Homo sapiens PRDX6 Peroxiredoxin-6 (entries 1 to 261 of 1571)

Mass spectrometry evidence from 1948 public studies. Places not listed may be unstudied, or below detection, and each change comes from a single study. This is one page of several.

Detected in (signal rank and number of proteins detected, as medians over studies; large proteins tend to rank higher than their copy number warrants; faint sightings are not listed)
- BJ fibroblasts [#3 of 2500 (1 study)]
- OVSAHO cells [#8 of 5000 (1 study)]
- KURAMOCHI cells [#13 of 5100 (1 study)]
- cholangiocytes [#19 of 7500 (1 study)]
- cultured adipocytes [#22 of 6000 (1 study)]
- MFM223 and MDA-MB-231 cells [#24 of 6900 (1 study)]
- ACH-3P cells [#15 of 2600 (1 study)]
- skin mast cells [#16 of 2900 (1 study)]
- NIH:OVCAR-3 cells [#22 of 4900 (1 study)]
- HCC1937 cells [#21 of 4100 (1 study)]
- IGROV1 cells [#24 of 5200 (1 study)]
- HEK293 Flp-In cells [#31 of 8400 (1 study)]
- adipose tissue mast cells [#19 of 3000 (1 study)]
- Caco-2 cells [#24 of 4500 (7 studies, 6 to 95)]
- neural stem cells [#34 of 8400 (2 studies, 5 to 63)]
- colon cancer cells [#30 of 6100 (1 study)]
- mobilized peripheral blood CD34+ cells [#35 of 8300 (1 study)]
- hepatocyte-like cells [#22 of 3300 (1 study)]
- differentiated neurons [#22 of 3200 (1 study)]
- hESC-derived organoids [#33 of 7200 (1 study)]
- OV81.2 cells [#34 of 7200 (1 study)]
- QH cells [#24 of 3500 (1 study)]
- A375R cells [#32 of 5600 (1 study)]
- brown adipocytes [#25 of 3100 (1 study)]
- stem cell-derived islets [#31 of 4700 (1 study)]
- dentate gyrus [#32 of 4900 (1 study)]
- prostate tumor orthograft (Homo sapiens with Mus musculus) [#25 of 3000 (1 study)]
- PC-3 cells [#34 of 5200 (11 studies, middle half 23 to 46)]
- LNCaP cells [#34 of 5000 (8 studies, middle half 24 to 120)]
- HCT-15 cells [#36 of 5900 (2 studies, 16 to 57)]
- leukemic stem/progenitor cells [#43 of 7800 (1 study)]
- ReN-derived astrocytes [#24 of 2300 (1 study)]
- A2780 cells [#39 of 6100 (4 studies, 24 to 97)]
- NCI-H292 cells [#23 of 2000 (1 study)]
- trophectoderm-like cells [#49 of 8600 (1 study)]
- ES-2 cells [#37 of 4800 (1 study)]
- imBMEP-A cells [#32 of 3500 (1 study)]
- PC-3 and PC-3M cells [#28 of 2600 (1 study)]
- SK-MEL-2 cells [#45 of 6600 (1 study)]
- reticulocytes [#19 of 1200 (1 study)]
- HEK293T cells (Homo sapiens with Severe acute respiratory syndrome coronavirus 2) [#41 of 5200 (1 study)]
- ChiPS4 cells [#36 of 3900 (1 study)]
- BJ-5ta cells [#47 of 6400 (1 study)]
- Hs68 cells [#20 of 1200 (1 study)]
- pancreatic cancer cells [#47 of 6300 (3 studies, 33 to 410)]
- MRC-5 cells (Homo sapiens with Simian adenovirus Y25 with Severe acute respiratory syndrome coronavirus 2) [#46 of 5900 (1 study)]
- HFF-1 cells (Homo sapiens with Monkeypox virus) [#33 of 3000 (1 study)]
- OE33 cells [#40 of 4600 (2 studies, 25 to 56)]
- H1792 cells [#33 of 2900 (1 study)]
- HepaRG cells [#29 of 2200 (3 studies, 14 to 33)]
- NT2-D1 cells [#43 of 4800 (1 study)]
- HFF-1 cells [#43 of 4700 (4 studies, 21 to 68)]
- LM3 cells [#46 of 5300 (1 study)]
- pluripotent stem cells [#48 of 5600 (1 study)]
- BxPC-3 cells [#37 of 3300 (3 studies, 37 to 140)]
- bone marrow reticulocytes [#27 of 1700 (1 study)]
- SCaBER cells [#48 of 5400 (1 study)]
- H1299 cells [#56 of 7300 (3 studies, 51 to 59)]
- iPSC-derived myoblasts [#50 of 5700 (1 study)]
- brainstem [#42 of 4000 (1 study)]
- iPSC-derived cardiomyocyte differentiation culture [#44 of 4400 (1 study)]
- lentoid bodies [#64 of 8700 (1 study)]
- skull bone marrow [#46 of 4300 (1 study)]
- iPSC-derived midbrain progenitor cells [#57 of 6700 (1 study)]
- vertebra [#53 of 5700 (1 study)]
- liver [#48 of 4700 (21 studies, middle half 36 to 85)]
- olfactory bulb [#40 of 3000 (2 studies, 29 to 50)]
- red blood cells [#16 of 490 (9 studies, middle half 14 to 21)]
- T-REx-293 cells [#61 of 7100 (2 studies, 25 to 97)]
- primary hepatocytes [#51 of 4900 (3 studies, 30 to 63)]
- pelvis [#54 of 5400 (1 study)]
- OPM-2 cells [#66 of 8100 (1 study)]
- lymphoma cell lines [#70 of 9100 (1 study)]
- lung endothelial cells [#69 of 8500 (1 study)]
- lens [#22 of 880 (2 studies, 18 to 27)]
- liver endothelial cells [#70 of 8400 (1 study)]
- neural progenitor cells [#58 of 5700 (5 studies, 47 to 200)]
- aortic smooth muscle cells [#56 of 5300 (1 study)]
- BeWo b30 cells [#49 of 4000 (1 study)]
- cardiac endothelial cells [#71 of 8400 (1 study)]
- HEL92.1.7 cells [#60 of 5800 (1 study)]
- subcutaneous adipose tissue [#44 of 3100 (4 studies, 18 to 100)]
- adipocytes [#48 of 3700 (2 studies, 10 to 87)]
- anterior lens capsule [#59 of 5500 (1 study)]
- K562 cells [#62 of 5900 (24 studies, middle half 33 to 130)]
- brain endothelial cells [#74 of 8500 (1 study)]
- jejunal enteroids [#66 of 6700 (1 study)]
- CA1 region of hippocampus [#59 of 5300 (1 study)]
- blood outgrowth endothelial cells [#74 of 8300 (1 study)]
- HMy2.C1R cells [#72 of 7700 (1 study)]
- glioma stem cells [#69 of 7000 (3 studies, 49 to 160)]
- hepatic progenitor cells [#48 of 3400 (1 study)]
- EGI-1 cells [#63 of 5800 (1 study)]
- adrenal gland [#66 of 6300 (3 studies, 57 to 150)]
- A375 cells [#62 of 5500 (15 studies, middle half 36 to 86)]
- skull [#54 of 4200 (2 studies, 34 to 75)]
- skin organoid epidermis [#71 of 7100 (1 study)]
- HD-MB03 cells [#56 of 4300 (2 studies, 27 to 85)]
- ME-1 cells [#65 of 5800 (1 study)]
- kidney endothelial cells [#79 of 8500 (1 study)]
- CaOV3 cells [#61 of 5000 (1 study)]
- liver metastasis [#74 of 7000 (1 study)]
- OECM-1 cells [#74 of 6700 (1 study)]
- prostate cancer organoids [#77 of 7100 (1 study)]
- olfactory neuroepithelial cells [#50 of 2900 (1 study)]
- meninges [#49 of 2800 (2 studies, 47 to 51)]
- SeAx cells [#55 of 3500 (1 study)]
- Flp-In T-REx 293 cells [#86 of 8300 (1 study)]
- stem cell-derived cardiomyocyte aggregates [#60 of 4000 (1 study)]
- medulla oblongata [#52 of 2900 (1 study)]
- cultured cancer cells [#88 of 8300 (1 study)]
- skin-derived mast cells [#62 of 4100 (1 study)]
- patient-derived tumoroids [#82 of 6600 (1 study)]
- intestinal organoid monolayers (Homo sapiens with microbial community) [#81 of 6300 (1 study)]
- platelets [#57 of 3100 (7 studies, 51 to 130)]
- KM12SM cells [#85 of 6700 (1 study)]
- LP-1 cells [#94 of 8100 (1 study)]
- glioblastoma tumor [#59 of 3100 (1 study)]
- BT-474 cells [#82 of 5800 (4 studies, 29 to 210)]
- choroid plexus organoids [#86 of 6300 (1 study)]
- placenta barrier model [#91 of 7000 (1 study)]
- HFFF-TERT fibroblasts (Homo sapiens with human cytomegalovirus) [#84 of 5800 (1 study)]
- pericytes (Homo sapiens with Human immunodeficiency virus 1 with Severe acute respiratory syndrome coronavirus 2) [#90 of 6500 (1 study)]
- NT2 cells [#88 of 6100 (2 studies, 87 to 88)]
- trophectoderm stem cells [#62 of 3000 (1 study)]
- DU145 cells [#90 of 6200 (2 studies, 55 to 120)]
- adrenal medulla [#56 of 2400 (1 study)]
- thrombus [#48 of 1800 (2 studies, 46 to 50)]
- bile [#52 of 2000 (2 studies, 31 to 72)]
- SaOS-2 cells [#84 of 5400 (2 studies, 83 to 85)]
- lung adenocarcinoma cells [#86 of 5600 (3 studies, 36 to 190)]
- NB1 cells [#100 of 8300 (2 studies, 37 to 170)]
- D283 Med cells [#110 of 9600 (1 study)]
- AC16 cells [#93 of 6500 (2 studies, 37 to 150)]
- astrocytes [#73 of 4000 (3 studies, 54 to 260)]
- T47D cells [#76 of 4300 (8 studies, middle half 56 to 140)]
- iPSC-derived cardiac cells [#96 of 6800 (1 study)]
- exocrine pancreas [#88 of 5800 (2 studies, 65 to 110)]
- ovarian tumor [#100 of 7300 (3 studies, 56 to 110)]
- pancreatic cancer cell lines [#70 of 3500 (1 study)]
- blood platelets [#60 of 2600 (4 studies, 43 to 150)]
- EA.hy926 cells [#110 of 7900 (2 studies, 100 to 110)]
- hepatocytes [#71 of 3500 (7 studies, 23 to 180)]
- telencephalic organoids [#92 of 5900 (1 study)]
- pelvis bone marrow [#89 of 5500 (1 study)]
- SW1990 cells [#100 of 7000 (1 study)]
- NCI-H660 cells [#120 of 9500 (1 study)]
- trigeminal ganglion [#58 of 2300 (1 study)]
- H4 neuroglioma cells [#72 of 3500 (1 study)]
- hTERT-BJ-5ta fibroblasts [#59 of 2300 (1 study)]
- UT-7 cells [#94 of 5900 (1 study)]
- gingival fibroblasts (Homo sapiens with Human alphaherpesvirus 1) [#89 of 5200 (1 study)]
- pericytes (Homo sapiens with Severe acute respiratory syndrome coronavirus 2) [#100 of 6500 (1 study)]
- cytotrophoblast progenitor cells [#67 of 2900 (1 study)]
- MDA-MB-415 cells [#79 of 4000 (1 study)]
- HFF-1 cells (Homo sapiens with Human betaherpesvirus 5) [#89 of 5100 (1 study)]
- H441 cells [#110 of 7600 (3 studies, 73 to 980)]
- MRC-5 cells [#75 of 3500 (3 studies, 45 to 340)]
- SK-N-BE(2)-C cells [#87 of 4700 (1 study)]
- Expi293F cells [#74 of 3400 (1 study)]
- substantia nigra [#73 of 3200 (4 studies, 45 to 250)]
- H292 cells [#53 of 1700 (1 study)]
- teratoma [#76 of 3400 (1 study)]
- pericytes [#100 of 6500 (1 study)]
- HepG2 cells [#100 of 5800 (21 studies, middle half 64 to 170)]
- entorhinal cortex [#91 of 4800 (1 study)]
- SNU-475 cells [#42 of 1000 (1 study)]
- retina [#84 of 4100 (2 studies, 66 to 100)]
- Flp-In 293 cells [#120 of 7700 (1 study)]
- 22Rv1 cells [#95 of 5100 (9 studies, middle half 56 to 220)]
- rectal cancer [#86 of 4000 (1 study)]
- MCF10A cells [#80 of 3400 (11 studies, middle half 56 to 110)]
- frontal cortex [#82 of 3500 (6 studies, 50 to 270)]
- dental pulp stem cells [#91 of 4400 (1 study)]
- HepAD38 cells [#92 of 4400 (1 study)]
- mesangial cells [#120 of 6800 (1 study)]
- NCI-H838 cells [#78 of 3100 (1 study)]
- Purkinje cells [#81 of 3400 (1 study)]
- SKM-1 cells [#110 of 6000 (1 study)]
- intervertebral disc [#52 of 1400 (1 study)]
- blood [#43 of 950 (3 studies, 39 to 160)]
- infected red blood cells (Plasmodium falciparum with Homo sapiens) [#61 of 1900 (1 study)]
- PNT1A cells [#100 of 5300 (1 study)]
- QBI-293 cells [#120 of 7000 (1 study)]
- KG-1 cells [#110 of 6000 (1 study)]
- Caco-2 cells (Homo sapiens with Severe acute respiratory syndrome coronavirus 2) [#100 of 5100 (4 studies, 58 to 120)]
- SIG-M5 cells [#110 of 5800 (1 study)]
- right ventricle myocardium [#73 of 2600 (1 study)]
- MIA PaCa-2 cells [#100 of 5100 (13 studies, middle half 73 to 140)]
- iPSC-derived podocytes [#84 of 3400 (1 study)]
- prostate tumor xenograft [#56 of 1500 (1 study)]
- SH-SY5Y cells [#120 of 7100 (16 studies, middle half 65 to 250)]
- brain [#96 of 4300 (6 studies, 28 to 200)]
- kidney tubules [#100 of 5000 (1 study)]
- cancer-associated fibroblasts [#120 of 6700 (2 studies, 58 to 180)]
- THP-1 cells (Homo sapiens with Mycobacterium marinum) [#81 of 3100 (1 study)]
- myotubes [#75 of 2500 (3 studies, 58 to 110)]
- A431 cells [#120 of 6200 (4 studies, 50 to 580)]
- endometrium [#95 of 4000 (1 study)]
- skin tumor [#90 of 3500 (2 studies, 76 to 100)]
- epidermis of skin equivalent [#92 of 3700 (1 study)]
- MNT-1 cells [#120 of 5800 (2 studies, 63 to 170)]
- H4 cells [#110 of 5100 (1 study)]
- colorectal cancer organoids [#100 of 4600 (4 studies, 56 to 260)]
- left atrium [#110 of 5300 (1 study)]
- hepatocyte spheroids [#87 of 3200 (3 studies, 52 to 130)]
- kidney organoids [#96 of 3800 (2 studies, 61 to 130)]
- HEK293T cells [#110 of 4900 (49 studies, middle half 76 to 170)]
- white matter [#70 of 2000 (6 studies, 51 to 330)]
- VCaP cells [#120 of 6300 (2 studies, 110 to 130)]
- skin fibroblasts [#99 of 3900 (10 studies, middle half 58 to 170)]
- RS4;11 cells [#120 of 5800 (1 study)]
- H460 cells [#110 of 4800 (2 studies, 12 to 210)]
- iPSC-derived midbrain dopaminergic neurons [#130 of 6800 (2 studies, 92 to 170)]
- Huh1 cells [#120 of 5900 (2 studies, 30 to 220)]
- KM12C cells [#130 of 6800 (1 study)]
- induced pluripotent stem cells [#130 of 7000 (20 studies, middle half 54 to 300)]
- amnion [#74 of 2100 (1 study)]
- type 1 skeletal muscle fibers [#70 of 1900 (1 study)]
- naive T cells [#120 of 5400 (1 study)]
- microglia [#140 of 7200 (1 study)]
- JHOC-5 cells [#140 of 6900 (2 studies, 36 to 230)]
- 1321N1 cells [#170 of 11000 (1 study)]
- neuroepithelial stem cells [#93 of 3200 (1 study)]
- iPSC-derived cardiomyocytes [#110 of 4600 (8 studies, middle half 59 to 130)]
- A549 cells (Homo sapiens with Influenza B virus) [#120 of 5300 (1 study)]
- peripheral blood mononuclear cells [#130 of 5900 (5 studies, 80 to 510)]
- brain microvascular endothelial cells [#120 of 4900 (5 studies, 79 to 180)]
- chronic lymphocytic leukemia cells [#100 of 3800 (3 studies, 26 to 180)]
- A-498 cells [#120 of 5300 (2 studies, 87 to 160)]
- RKO cells [#120 of 5200 (9 studies, middle half 100 to 280)]
- kidney tubulointerstitium [#140 of 6800 (1 study)]
- BE(2)-C cells [#120 of 5400 (2 studies, 120 to 130)]
- air-liquid interface bronchial epithelial cultures (Homo sapiens with Rhinovirus C) [#73 of 1900 (1 study)]
- Huh7 xenograft tumor (Homo sapiens with Mus musculus) [#110 of 4400 (1 study)]
- dermal fibroblasts [#120 of 5300 (10 studies, middle half 81 to 220)]
- lung microvascular endothelial cells [#110 of 4600 (1 study)]
- MM6 cells [#130 of 5900 (1 study)]
- colon goblet cells [#140 of 6800 (1 study)]
- medulloblastoma [#150 of 7700 (2 studies, 120 to 180)]
- type 2 skeletal muscle fibers [#74 of 1900 (1 study)]
- Calu-3 cells (Homo sapiens with Severe acute respiratory syndrome coronavirus 2) [#150 of 7400 (4 studies, 27 to 310)]
- H226 cells [#96 of 3100 (1 study)]
- occipital artery [#110 of 4200 (1 study)]
- iPSC-derived microglia [#120 of 4800 (4 studies, 84 to 340)]
- LX-2 cells [#150 of 7300 (2 studies, 78 to 220)]
- PL45 cells [#86 of 2500 (1 study)]
- iPSC-derived endothelial cells [#140 of 6700 (1 study)]
- LUHMES cells [#120 of 4700 (2 studies, 93 to 140)]
- kidney [#90 of 2700 (10 studies, middle half 84 to 100)]
- THP-1 cells [#120 of 4400 (19 studies, middle half 72 to 170)]
- HEK293 cells [#130 of 5300 (54 studies, middle half 81 to 160)]
- MCF7 cells [#110 of 4100 (38 studies, middle half 86 to 160)]
- COR-L24 cells [#160 of 8500 (1 study)]
- AsPC-1 cells [#110 of 4000 (3 studies, 100 to 240)]
- pancreatic ductal adenocarcinoma xenograft (Homo sapiens with Mus musculus) [#93 of 2800 (1 study)]
- KG-1a cells [#140 of 6000 (1 study)]
- temporal artery [#110 of 4200 (1 study)]
- left ventricle myocardium [#91 of 2700 (3 studies, 82 to 230)]
- visceral adipose tissue [#84 of 2300 (3 studies, 36 to 110)]
- BT40 cells [#120 of 4600 (1 study)]